# kst (Karst, isoform E) in Drosophila melanogaster

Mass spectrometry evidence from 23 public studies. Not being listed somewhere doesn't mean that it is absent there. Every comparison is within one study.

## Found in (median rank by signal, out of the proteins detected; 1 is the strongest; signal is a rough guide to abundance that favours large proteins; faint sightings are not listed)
midgut: #39 of 1400 (3 studies, 36 to 130)
S2R+ cells: #73 of 4200 (1 study)
trachea: #66 of 700 (1 study)
head: #480 of 5300 (3 studies, 290 to 1400)
female reproductive tract: #280 of 1700 (1 study)
prepupa: #740 of 6900 (1 study)
whole body: #650 of 3100 (3 studies, 440 to 1700)
larva: #970 of 5100 (2 studies, 680 to 1300)
S2 cells: #710 of 1400 (1 study)
S2 cells (Drosophila melanogaster with Cricket paralysis virus): #720 of 1400 (1 study)
flight muscle: #1500 of 2200 (1 study)
testis: #2400 of 5700 (1 study)

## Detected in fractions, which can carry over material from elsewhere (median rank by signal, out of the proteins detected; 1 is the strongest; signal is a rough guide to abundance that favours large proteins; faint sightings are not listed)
S2 cells, lipid droplets: #140 of 4100 (1 study)
L2-4 cells, final pellet: #200 of 3300 (1 study)
Kc167 cells, nucleus: #270 of 3600 (1 study)
L2-4 cells, chromatin: #420 of 3400 (1 study)
L2-4 cells, soluble nuclear extract: #590 of 3800 (1 study)
L2-4 cells, membranes: #820 of 3900 (1 study)
L2-4 cells, cytoplasm: #780 of 3300 (1 study)

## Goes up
POLγ exonuclease-deficient mtDNA mutator vs tamas wild-type control [fat body of third instar Drosophila melanogaster larvae]: 1.7x (n=4)
P. entomophila infection (6 h) vs uninfected [dissected guts of adult male Drosophila melanogaster]: 1.5x (n=5)
P. entomophila infection (16 h) vs uninfected [dissected guts of adult male Drosophila melanogaster]: 1.5x (n=5)
P. entomophila infection (16 h) vs uninfected [dissected guts of adult female Drosophila melanogaster]: 2x (n=5)

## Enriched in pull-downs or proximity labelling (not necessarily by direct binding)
Golgi Mgat2-TurboID vs cytosolic V5-TurboID labeling [NeutrAvidin pull-downs of biotinylated proteins from fat body of Drosophila melanogaster larvae 6 h after wing imaginal disc ablation]: 4.8x (n=3)
ER BirA*G3-ER vs cytosolic V5-TurboID labeling [NeutrAvidin pull-downs of biotinylated proteins from fat body of Drosophila melanogaster larvae 6 h after wing imaginal disc ablation]: 6.4x (n=3)
Golgi Mgat2-TurboID vs cytosolic V5-TurboID labeling [NeutrAvidin pull-downs of biotinylated proteins from fat body of Drosophila melanogaster larvae 0 h after wing imaginal disc ablation]: 6.6x (n=3)
ER BirA*G3-ER vs cytosolic V5-TurboID labeling [NeutrAvidin pull-downs of biotinylated proteins from fat body of Drosophila melanogaster larvae 0 h after wing imaginal disc ablation]: 9.8x (n=3)
Myc::Ecd del34 pull-down vs mock [anti-Myc immunoprecipitates from Drosophila melanogaster S2 cells]: 4.3x (n=4)
hangover-GFP anti-GFP IP vs untagged control anti-GFP IP [nuclear extracts of Drosophila S2 cells]: 3.5x (n=3)
MIM-Emerald pull-down vs yw control pull-down [anti-GFP pull-downs from salivary glands of third instar Drosophila melanogaster larvae]: 6.9x (n=4)